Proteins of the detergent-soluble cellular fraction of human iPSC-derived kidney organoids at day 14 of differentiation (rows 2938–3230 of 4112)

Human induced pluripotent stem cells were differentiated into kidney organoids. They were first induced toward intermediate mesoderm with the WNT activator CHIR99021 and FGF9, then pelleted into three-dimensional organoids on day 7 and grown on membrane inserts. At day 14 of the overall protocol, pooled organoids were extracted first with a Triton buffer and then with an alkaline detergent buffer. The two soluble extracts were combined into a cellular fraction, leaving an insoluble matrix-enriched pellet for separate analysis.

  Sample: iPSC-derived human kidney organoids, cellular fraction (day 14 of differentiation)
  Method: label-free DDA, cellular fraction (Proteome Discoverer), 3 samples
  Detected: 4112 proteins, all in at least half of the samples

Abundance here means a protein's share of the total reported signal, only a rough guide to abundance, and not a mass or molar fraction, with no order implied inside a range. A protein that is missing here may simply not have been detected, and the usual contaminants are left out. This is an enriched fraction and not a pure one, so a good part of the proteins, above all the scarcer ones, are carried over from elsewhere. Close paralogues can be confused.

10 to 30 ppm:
gene name	name
A0A087WUX8	MICOS complex subunit
A0A0A0MS54	cAMP-dependent protein kinase catalytic subunit beta
A0A0A0MTP6	Phosphatidylinositol 3,4,5-trisphosphate 5-phosphatase 2
A0A1W2PPS8	Endoplasmic reticulum-Golgi intermediate compartment protein 3
ABR	Active breakpoint cluster region-related protein
ACADS	Short-chain specific acyl-CoA dehydrogenase, mitochondrial
ACYP1	acylphosphatase
AGL	Glycogen debranching enzyme
ALG1	Chitobiosyldiphosphodolichol beta-mannosyltransferase
ALKBH5	RNA demethylase ALKBH5
ALPL	Alkaline phosphatase
AMOT	Angiomotin
ANGPTL2	cDNA, FLJ93320, highly similar to Homo sapiens angiopoietin-like 2 (ANGPTL2), mRNA
ASCC1	Activating signal cointegrator 1 complex subunit 1
ATP6AP1	cDNA FLJ33764 fis, clone BRCOC2000360, highly similar to Vacuolar ATP synthase subunit S1
BAIAP2	cDNA FLJ59352, highly similar to Brain-specific angiogenesis inhibitor1-associated protein 2
C20orf112	Nucleolar protein 4-like
CADM4	Cell adhesion molecule 4
CCDC12	Coiled-coil domain-containing protein 12
CCDC51	Mitochondrial potassium channel
CCNB1	G2/mitotic-specific cyclin-B1
CDC16	Cell division cycle protein 16 homolog
CHD1	Chromodomain-helicase-DNA-binding protein 1
CHP1	Calcineurin B homologous protein 1
CHST14	Carbohydrate sulfotransferase 14
CLUH	Clustered mitochondria protein homolog
CMSS1	Protein CMSS1
CNPY4	Protein canopy homolog 4
COG7	Conserved oligomeric Golgi complex subunit 7
COLEC12	Collectin-12
COPS7B	COP9 signalosome complex subunit 7b
COQ6	Ubiquinone biosynthesis monooxygenase COQ6, mitochondrial
COQ8B	Atypical kinase COQ8B, mitochondrial
COX6B1	Cytochrome c oxidase subunit 6B1
CPZ	Carboxypeptidase Z
CRYZL1	Quinone oxidoreductase-like protein 1
CSNK1E	Casein kinase I isoform epsilon
CTDSPL2	CTD small phosphatase-like protein 2
CTNNA2	Catenin alpha-2
CUL4A	Cullin-4A
DCTN6	Dynactin subunit 6
DCUN1D5	DCN1-like protein
DDX20	DEAD-box corepressor DP103
DDX56	Probable ATP-dependent RNA helicase DDX56
DEGS1	Sphingolipid delta(4)-desaturase DES1
DGUOK	Deoxyguanosine kinase, mitochondrial
DLG3	discs, large homolog 3 (neuroendocrine-dlg, Drosophila), isoform CRA_b
DMAC2L	ATP synthase subunit s, mitochondrial
DPP4	Dipeptidyl peptidase 4
E9PNL9	exostosin-2
ECHDC3	testis tissue sperm-binding protein Li 76m
EMC7	Chromosome 15 open reading frame 24, isoform CRA_b
EPHB4	EPH receptor B4, isoform CRA_b
ETFDH	cDNA FLJ59482, highly similar to Electron transfer flavoprotein-ubiquinone oxidoreductase, mitochondrial
EXOG	cDNA FLJ13173 fis, clone NT2RP3003831, highly similar to Endonuclease G-like 1
F6Y5H0	RNA-binding motif, single-stranded-interacting protein 1
FABP7	Uncharacterized protein
FN3KRP	cDNA, FLJ96419, highly similar to Homo sapiens fructosamine-3-kinase-related protein (FN3KRP), mRNA
FNDC3B	Fibronectin type III domain-containing protein 3B
GALT	Galactose-1-phosphate uridylyltransferase
GDAP1	Ganglioside-induced differentiation-associated protein 1
GLDC	Glycine dehydrogenase (decarboxylating), mitochondrial
GOSR1	Golgi SNAP receptor complex member 1
GPHN	Gephyrin
GPRC5C	G-protein-coupled receptor family C group 5 member C
GPT2	Alanine aminotransferase 2
GSTZ1	maleylacetoacetate isomerase
HEBP2	hebp2 protein
IFT27	Intraflagellar transport protein 27 homolog
IGSF1	Immunoglobulin superfamily member 1
INTS3	Integrator complex subunit 3
ISY1	Pre-mRNA-splicing factor ISY1 homolog
ITSN1	Intersectin-1
JAGN1	
L1CAM	Neural cell adhesion molecule L1
MAK16	Protein MAK16 homolog
MAP2	microtubule-associated protein
MARK3	non-specific serine/threonine protein kinase
MED20	Mediator of RNA polymerase II transcription subunit 20
MFF	Mitochondrial fission factor
MPC2	Mitochondrial pyruvate carrier
MPHOSPH6	M-phase phosphoprotein 6
MPHOSPH8	M-phase phosphoprotein 8
MRPS14	Small ribosomal subunit protein uS14m
MSRB2	Methionine-R-sulfoxide reductase B2, mitochondrial
MTIF3	mitochondrial translational initiation factor 3, isoform CRA_a
MTRES1	Mitochondrial transcription rescue factor 1
MYL6B	cDNA FLJ60058, highly similar to Myosin light chain 1, slow-twitch muscle A isoform
NAA25	cDNA FLJ75187, highly similar to Homo sapiens nap1 P120
NAGK	N-acetyl-D-glucosamine kinase
NAPG	Gamma-soluble NSF attachment protein
NDUFAF7	Protein arginine methyltransferase NDUFAF7
NIP7	60S ribosome subunit biogenesis protein NIP7 homolog
NOC3L	Nucleolar complex protein 3 homolog
NOL6	Nucleolar protein 6
NOSIP	nitric oxide synthase-interacting protein
NSUN5	28S rRNA (cytosine-C(5))-methyltransferase
NTMT1	N-terminal Xaa-Pro-Lys N-methyltransferase 1
NUDT3	Diphosphoinositol polyphosphate phosphohydrolase 1
P4HA2	Uncharacterized protein DKFZp686M0919
PACS1	Phosphofurin acidic cluster sorting protein 1
PCBP4	poly(rC)-binding protein 4
PDK1	[Pyruvate dehydrogenase (acetyl-transferring)] kinase isozyme 1, mitochondrial
PDK3	[Pyruvate dehydrogenase (acetyl-transferring)] kinase isozyme 3, mitochondrial
PECR	Peroxisomal trans-2-enoyl-CoA reductase
PHACTR4	Phosphatase and actin regulator 4
PHF3	PHD finger protein 3
PI4KA	Phosphatidylinositol 4-kinase alpha
PIP4K2C	cDNA FLJ43538 fis, clone PLACE7008431, highly similar to Homo sapiens phosphatidylinositol-4-phosphate 5-kinase, type II, gamma (PIP5K2C), mRNA
PLCG2	1-phosphatidylinositol 4,5-bisphosphate phosphodiesterase gamma-2
PLXNB1	Plexin-B1
PRKD2	Serine/threonine-protein kinase D2
PTPMT1	Phosphatidylglycerophosphatase and protein-tyrosine phosphatase 1
PTTG1IP	Pituitary tumor-transforming gene 1 protein-interacting protein
PUM2	pumilio homolog 2
PURA	Transcriptional activator protein Pur-alpha
PURB	Transcriptional regulator protein Pur-beta
RBBP9	Serine hydrolase RBBP9
RER1	Protein RER1
RFTN1	Raft-linking protein, isoform CRA_c
RFX3	Transcription factor RFX3
RHOB	Rho-related GTP-binding protein RhoB
RIOX1	Ribosomal oxygenase 1
RPAP3	RNA polymerase II-associated protein 3
RPLP1	Large ribosomal subunit protein P1
RPS27L	Ribosomal protein eS27-like
RQCD1	cDNA, FLJ93148, highly similar to Homo sapiens RCD1 required for cell differentiation1 homolog (S. pombe) (RQCD1), mRNA
RREB1	Ras-responsive element-binding protein 1
RRP1	Ribosomal RNA processing protein 1 homolog A
RSF1	Remodeling and spacing factor 1
SALL2	cDNA FLJ58537, highly similar to Sal-like protein 2
SCLY	Selenocysteine lyase
SCRN2	Secernin-2
SFXN3	Sideroflexin
SLC1A5	amino acid transporter
SLC25A21	Mitochondrial 2-oxodicarboxylate carrier
SLC25A40	Mitochondrial glutathione transporter SLC25A40
SLC35A4	SLC35A4 upstream open reading frame protein
SLC7A5	Large neutral amino acids transporter small subunit 1
SLFN5	
SMAD4	Mothers against decapentaplegic homolog
SMAD5	Mothers against decapentaplegic homolog 5
SNAP23	Synaptosomal-associated protein 23
SNX12	Sorting nexin-12
SORBS3	cDNA FLJ60912, highly similar to Vinexin
SPG7	Mitochondrial inner membrane m-AAA protease component paraplegin
STX12	Syntaxin-12
STXBP1	Syntaxin-binding protein 1
TGM2	Protein-glutamine gamma-glutamyltransferase 2
TIMM29	Mitochondrial import inner membrane translocase subunit Tim29
TOX3	TOX high mobility group box family member 3
TRAPPC4	Trafficking protein particle complex subunit 4
TSC2	Tuberous sclerosis 2 isoform D
TXLNG	Gamma-taxilin
UTP18	U3 small nucleolar RNA-associated protein 18 homolog
VAMP7	Vesicle-associated membrane protein 7
VANGL2	Vang-like protein 2
YIPF3	Protein YIPF
ZC3H13	Zinc finger CCCH domain-containing protein 13
ZNF664	Zinc finger protein 664
ZPR1	Zinc finger protein ZPR1

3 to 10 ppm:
gene	name
A0A087X211	Cell proliferation-regulating inhibitor of protein phosphatase 2A
A0A0A0MTH9	TATA-binding protein-associated factor 172
AAMP	angio-associated migratory cell protein
ACSL1	cDNA FLJ54220, highly similar to Long-chain-fatty-acid--CoA ligase 1
AFF4	AF4/FMR2 family member 4
AGPAT2	1-acyl-sn-glycerol-3-phosphate acyltransferase
ANKMY2	Ankyrin repeat and MYND domain-containing protein 2
ARID1B	AT-rich interactive domain-containing protein 1B
ARL8A	ADP-ribosylation factor-like protein 8A
ARMC6	Armadillo repeat-containing protein 6
ARMCX1	Armadillo repeat-containing X-linked protein 1
ARSA	Arylsulfatase A, isoform CRA_a
ATG3	Ubiquitin-like-conjugating enzyme ATG3
ATOX1	Copper transport protein ATOX1
ATPAF2	ATP synthase mitochondrial F1 complex assembly factor 2
B4GALT1	cDNA FLJ52205, highly similar to Beta-1,4-galactosyltransferase 1
BCAP29	B-cell receptor-associated protein 29
C2CD5	C2 domain-containing protein 5
CBX2	Chromobox protein homolog 2
CCDC93	Coiled-coil domain-containing protein 93
CDC42EP4	Cdc42 effector protein 4
CDK9	cDNA, FLJ94450, highly similar to Homo sapiens cyclin-dependent kinase 9 (CDC2-related kinase) (CDK9), mRNA
CES1	Carboxylic ester hydrolase
CFDP1	Craniofacial development protein 1
CLIP2	CAP-Gly domain-containing linker protein 2
CMPK1	UMP-CMP kinase
COA1	Cytochrome c oxidase assembly factor 1 homolog
COG1	cDNA FLJ40905 fis, clone UTERU2004664, highly similar to Conserved oligomeric Golgi complex component 1
COG4	component of oligomeric golgi complex 4, isoform CRA_d
COX5A	Cytochrome c oxidase subunit 5A, mitochondrial
CRB2	Protein crumbs homolog 2
DCTN5	Dynactin subunit 5
DECR2	Peroxisomal 2,4-dienoyl-CoA reductase [(3E)-enoyl-CoA-producing]
DHRS13	Dehydrogenase/reductase SDR family member 13
DNMT3B	cDNA FLJ10329 fis, clone NT2RM2000594, highly similar to DNA (cytosine-5)-methyltransferase 3B
DYRK1A	cDNA FLJ54921, highly similar to Dual specific itytyrosine-phosphorylation-regulated kinase 1A
EMC10	ER membrane protein complex subunit 10
EPN1	Epsin-1
ERCC2	Tfiih basal transcription factor complex helicase xpd subunit
EXD2	
EXTL2	EXTL2
F8WAN9	GMP reductase
FAF1	FAS-associated factor 1
FAM114A1	Protein NOXP20
FASTKD5	FAST kinase domain-containing protein 5, mitochondrial
FUCA2	Plasma alpha-L-fucosidase
FZD7	Frizzled-7
G8JLK1	Vesicle transport protein USE1
GNA11	Guanine nucleotide-binding protein subunit alpha-11
GRPEL1	GrpE protein homolog
HARS2	cDNA, FLJ93437, highly similar to Homo sapiens histidyl-tRNA synthetase-like (HARSL), mRNA
HIST1H1E	Histone cluster 1, H1e
HPCAL1	Hippocalcin-like protein 1
HTT	Huntingtin
IGDCC3	Immunoglobulin superfamily DCC subclass member 3
INTS13	Integrator complex subunit 13
ITCH	E3 ubiquitin-protein ligase
KIDINS220	cDNA FLJ61245, highly similar to Homo sapiens kinase D-interacting substance of 220 kDa (KIDINS220), mRNA
KIF22	Kinesin-like protein KIF22
KPNA4	Importin subunit alpha-3
LEF1	cDNA FLJ54043, highly similar to Lymphoid enhancer-binding factor 1
LRATD2	Protein LRATD2
LSM3	U6 snRNA-associated Sm-like protein LSm3
LYPLA2	acyl-protein thioesterase 2
MAP7D1	cDNA FLJ39022 fis, clone NT2RP7003724, weakly similar to Serine/arginine repetitive matrix protein 1
MAU2	MAU2 chromatid cohesion factor homolog
MECP2	Methyl-CpG-binding protein 2
MINPP1	cDNA, FLJ93389, highly similar to Homo sapiens multiple inositol polyphosphate histidine phosphatase, 1 (MINPP1), mRNA
MKRN2	E3 ubiquitin-protein ligase makorin-2
MPI	mannose-6-phosphate isomerase
MPRIP	Myosin phosphatase Rho interacting protein
MSH3	cDNA FLJ75589, highly similar to Homo sapiens mutS homolog 3 (E. coli) (MSH3), mRNA
NEMF	nuclear export mediator factor NEMF
NSD3	Histone-lysine N-methyltransferase NSD3
ORC5	Uncharacterized protein ORC5L
PAPOLA	Poly(A) polymerase alpha
PARN	Poly(A)-specific ribonuclease PARN
PDE6D	Retinal rod rhodopsin-sensitive cGMP 3',5'-cyclic phosphodiesterase subunit delta
PGM2	Phosphopentomutase
PHIP	PH-interacting protein
PITHD1	PITH domain-containing protein 1
PML	Protein PML
PRKCA	Protein kinase C alpha type
PSMF1	proteasome inhibitor PI31 subunit
PWP1	PWP1 homolog (S. cerevisiae)
PWP2	Periodic tryptophan protein 2 homolog
RAB24	Ras-related protein Rab-24
RABAC1	PRA1 family protein
RABL3	Rab-like protein 3
RALGAPB	Ral GTPase-activating protein subunit beta
RHEB	Ras homolog enriched in brain
RING1	E3 ubiquitin-protein ligase RING1
RINT1	cDNA FLJ30946 fis, clone FEBRA2007622, highly similar to RAD50-interacting protein 1
RPTOR	Regulatory-associated protein of mTOR
RTCA	cDNA FLJ76936, highly similar to Homo sapiens RNA terminal phosphate cyclase domain 1 (RTCD1), mRNA
RUSF1	RUS1 family protein C16orf58
SCYL2	SCY1-like protein 2
SHISA2	Protein shisa-2 homolog
SLC12A2	solute carrier family 12 (sodium/potassium/chloride transporters), member 2, isoform CRA_a
SLC4A1AP	Kanadaptin
SMC5	Structural maintenance of chromosomes protein 5
SNTB1	Beta-1-syntrophin
SNTB2	Beta-2-syntrophin
SP1	Transcription factor Sp1
SPAG7	Sperm-associated antigen 7
SPC25	Kinetochore protein Spc25
SRR	Serine racemase
STAMBP	STAM-binding protein
STAT5B	signal transducer and activator of transcription
STK3	Serine/threonine-protein kinase 3
STX7	Syntaxin-7
SUOX	Sulfite oxidase, mitochondrial
TAF4	Transcription initiation factor TFIID subunit 4
TBC1D13	TBC1 domain family member 13
TBC1D15	TBC1 domain family member 15
TBCE	Tubulin-specific chaperone E
TERF2IP	Telomeric repeat-binding factor 2-interacting protein 1
TMBIM6	Bax inhibitor 1
TMEM106B	TMEM106B protein
TMEM65	Transmembrane protein 65
TMX4	Thioredoxin-related transmembrane protein 4
TPX2	Targeting protein for Xklp2
TTC4	Tetratricopeptide repeat protein 4
USP30	ubiquitin carboxyl-terminal hydrolase 30
VPS11	Vacuolar protein sorting-associated protein 11 homolog
VTI1B	Vesicle transport through interaction with t-SNAREs homolog 1B
WT1	Wilms tumor protein
XPO4	Exportin-4
YIF1B	Protein YIF1B
ZNF280C	Zinc finger protein 280C
ZNF532	cDNA FLJ46178 fis, clone TESTI4003944, highly similar to Homo sapiens zinc finger protein 532 (ZNF532), mRNA
ZNF691	Zinc finger protein 691